== Itpr – Inositol 1,4,5-trisphosphate receptor, Drosophila melanogaster ==

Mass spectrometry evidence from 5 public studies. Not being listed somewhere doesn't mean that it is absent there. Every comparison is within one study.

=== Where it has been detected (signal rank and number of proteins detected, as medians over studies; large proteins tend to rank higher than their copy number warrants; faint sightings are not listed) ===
- prepupa [rank 2100 of 6900 (1 study)]
- head [rank 1800 of 5100 (2 studies, 1200 to 2400)]
- larva [rank 1800 of 5000 (1 study)]
- whole body [rank 2400 of 4300 (2 studies, 1000 to 3800)]

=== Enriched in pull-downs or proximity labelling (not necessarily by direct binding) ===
- cytosolic V5-TurboID vs lacZ without TurboID, in NeutrAvidin pull-downs of biotinylated proteins from fat body of Drosophila melanogaster larvae 0 h after wing imaginal disc ablation: 2.8x (n=3)